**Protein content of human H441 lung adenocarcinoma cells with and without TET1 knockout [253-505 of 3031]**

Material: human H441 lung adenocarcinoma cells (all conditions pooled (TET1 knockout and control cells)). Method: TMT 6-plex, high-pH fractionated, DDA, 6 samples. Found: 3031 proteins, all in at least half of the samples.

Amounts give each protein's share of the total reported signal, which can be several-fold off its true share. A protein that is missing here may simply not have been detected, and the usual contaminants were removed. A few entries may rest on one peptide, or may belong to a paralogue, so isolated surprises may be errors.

| gene | share (%) |
| --- | --- |
| HADHB | 0.068 |
| RPL4 | 0.068 |
| SUCLG1 | 0.068 |
| REEP5 | 0.068 |
| ATP5IF1 | 0.068 |
| ACAT1 | 0.068 |
| RPS16 | 0.068 |
| RPL13 | 0.067 |
| ATL3 | 0.067 |
| THRAP3 | 0.067 |
| ILF2 | 0.067 |
| TMED9 | 0.067 |
| ADAR | 0.067 |
| MYL6 | 0.067 |
| CHCHD3 | 0.066 |
| CLIC1 | 0.066 |
| GPD2 | 0.066 |
| MVP | 0.066 |
| MCM3 | 0.065 |
| AHNAK2 | 0.065 |
| ERP29 | 0.065 |
| TMEM43 | 0.065 |
| RPS7 | 0.065 |
| PDIA6 | 0.063 |
| HADHA | 0.062 |
| CTTN | 0.062 |
| RACK1 | 0.061 |
| MT2A | 0.061 |
| MIF | 0.061 |
| RPL18A | 0.061 |
| KTN1 | 0.06 |
| HK1 | 0.06 |
| TMX1 | 0.06 |
| FBL | 0.059 |
| STT3A | 0.059 |
| RPS13 | 0.059 |
| SNU13 | 0.059 |
| CTSB | 0.059 |
| SCEL | 0.058 |
| ATAD3A | 0.058 |
| TXN | 0.057 |
| RPL8 | 0.057 |
| FH | 0.057 |
| ETFB | 0.057 |
| EEF2 | 0.057 |
| MT-CO2 | 0.057 |
| SAFB | 0.056 |
| SF3B1 | 0.056 |
| SNRPE | 0.056 |
| RPL28 | 0.056 |
| CYB5R3 | 0.056 |
| PRKCSH | 0.056 |
| RBM25 | 0.055 |
| RPL21 | 0.055 |
| RPS19 | 0.055 |
| CRABP2 | 0.055 |
| ME2 | 0.054 |
| MUC1 | 0.054 |
| SYNGR2 | 0.054 |
| SAP18 | 0.054 |
| CD55 | 0.054 |
| GSN | 0.053 |
| RPL26 | 0.053 |
| UQCRC2 | 0.053 |
| COX5B | 0.053 |
| PGRMC1 | 0.053 |
| EEF1B2 | 0.053 |
| GLS | 0.052 |
| RPS2 | 0.052 |
| HYOU1 | 0.052 |
| RCC1 | 0.052 |
| HNRNPUL2 | 0.052 |
| VAPB | 0.051 |
| COX4I1 | 0.051 |
| SRSF7 | 0.051 |
| SORD | 0.051 |
| SMC3 | 0.051 |
| SON | 0.051 |
| MAL2 | 0.051 |
| TOP1 | 0.051 |
| DLAT | 0.051 |
| MATR3 | 0.051 |
| ANP32B | 0.05 |
| RPN2 | 0.05 |
| CBX3 | 0.05 |
| EI24 | 0.05 |
| TRIM28 | 0.05 |
| PABPC1 | 0.05 |
| PTMA | 0.049 |
| EIF4A3 | 0.049 |
| SYNCRIP | 0.049 |
| CD47 | 0.049 |
| SSR1 | 0.049 |
| NOMO1 | 0.049 |
| SPTAN1 | 0.049 |
| CBX5 | 0.049 |
| PYCR2 | 0.049 |
| GNG5 | 0.049 |
| RPL31 | 0.049 |
| TJP1 | 0.048 |
| SSB | 0.047 |
| MCM2 | 0.047 |
| S100A16 | 0.047 |
| DAD1 | 0.047 |
| RPSA | 0.046 |
| ALCAM | 0.046 |
| RPL30 | 0.046 |
| ERLIN2 | 0.046 |
| SERBP1 | 0.046 |
| RPL7A | 0.046 |
| PPAN | 0.046 |
| DEK | 0.046 |
| ZC3H18 | 0.046 |
| RPS20 | 0.046 |
| EPPK1 | 0.046 |
| POLR2H | 0.045 |
| LARP7 | 0.045 |
| ATP5F1C | 0.044 |
| STIP1 | 0.044 |
| BCLAF1 | 0.044 |
| TRAM1 | 0.044 |
| RAC1 | 0.044 |
| NSF | 0.044 |
| SND1 | 0.044 |
| RBBP4 | 0.043 |
| SNRNP200 | 0.043 |
| TOMM70 | 0.043 |
| MLEC | 0.043 |
| DHRS9 | 0.043 |
| PSMD2 | 0.042 |
| TMSB10 | 0.042 |
| EIF3A | 0.042 |
| RAB2A | 0.042 |
| KPNB1 | 0.042 |
| OCIAD2 | 0.042 |
| SARNP | 0.042 |
| RPL7 | 0.041 |
| ATP5PB | 0.041 |
| RPS12 | 0.041 |
| SPCS2 | 0.041 |
| TRIP11 | 0.041 |
| SET | 0.04 |
| PSMA1 | 0.04 |
| EFTUD2 | 0.04 |
| RHOA | 0.04 |
| NUDT21 | 0.04 |
| SRSF3 | 0.04 |
| HMOX2 | 0.04 |
| GSTK1 | 0.04 |
| TSPO | 0.039 |
| EEA1 | 0.039 |
| ST14 | 0.039 |
| RSL1D1 | 0.039 |
| GPI | 0.039 |
| RPS14 | 0.039 |
| NAPSA | 0.039 |
| ACIN1 | 0.039 |
| RPS18 | 0.039 |
| ACOX1 | 0.039 |
| PSMD13 | 0.039 |
| U2AF2 | 0.039 |
| NPC2 | 0.039 |
| RPL29 | 0.038 |
| IMMT | 0.038 |
| BANF1 | 0.038 |
| F11R | 0.038 |
| SNRPB2 | 0.038 |
| CAPN11 | 0.038 |
| MET | 0.038 |
| DYNLL1 | 0.038 |
| DKC1 | 0.038 |
| AHCY | 0.037 |
| ATP5PO | 0.037 |
| FLOT2 | 0.037 |
| RPS9 | 0.037 |
| ANXA11 | 0.037 |
| HDAC1 | 0.037 |
| MCM6 | 0.037 |
| PSMA7 | 0.037 |
| MCM4 | 0.036 |
| SNRPD3 | 0.036 |
| RPL35A | 0.036 |
| CD59 | 0.036 |
| GART | 0.036 |
| NAMPT | 0.036 |
| ERO1A | 0.036 |
| ECH1 | 0.036 |
| ASNS | 0.036 |
| SF3A3 | 0.036 |
| LUC7L2 | 0.036 |
| LMAN2 | 0.035 |
| TPR | 0.035 |
| ECI1 | 0.035 |
| SMC1A | 0.035 |
| RPS10 | 0.035 |
| STOM | 0.035 |
| FEN1 | 0.035 |
| RPL22 | 0.035 |
| RPL13A | 0.035 |
| COX6B1 | 0.035 |
| NASP | 0.035 |
| EIF4A1 | 0.034 |
| HNRNPF | 0.034 |
| HLA-A | 0.034 |
| STMN1 | 0.034 |
| TMPO | 0.034 |
| APRT | 0.034 |
| HADH | 0.034 |
| TALDO1 | 0.034 |
| SF3A1 | 0.034 |
| L2HGDH | 0.034 |
| CCAR2 | 0.034 |
| CRYZ | 0.034 |
| NT5E | 0.034 |
| PARK7 | 0.033 |
| SOD1 | 0.033 |
| HSD17B4 | 0.033 |
| PLXNB2 | 0.033 |
| KMT2C | 0.033 |
| RPL27A | 0.033 |
| GBA1 | 0.033 |
| SUCLG2 | 0.033 |
| APMAP | 0.033 |
| AGR2 | 0.033 |
| RPL23 | 0.033 |
| ELAVL1 | 0.033 |
| PRPF8 | 0.033 |
| RPS25 | 0.033 |
| TRAP1 | 0.033 |
| TCERG1 | 0.033 |
| RPS28 | 0.032 |
| SNRNP40 | 0.032 |
| NQO1 | 0.032 |
| CNP | 0.032 |
| CSNK1A1 | 0.032 |
| STOML2 | 0.032 |
| SDHA | 0.032 |
| RAB5C | 0.032 |
| RANGAP1 | 0.032 |
| RTN3 | 0.032 |
| EEF1D | 0.032 |
| AP2B1 | 0.032 |
| RBM39 | 0.032 |
| GOLGB1 | 0.032 |
| NUCB1 | 0.032 |
| SRRM2 | 0.032 |
| PYGL | 0.031 |
| CAVIN1 | 0.031 |
| NOP58 | 0.031 |
| EPCAM | 0.031 |
| SSR3 | 0.031 |
| ITGB1 | 0.031 |
| SRSF2 | 0.031 |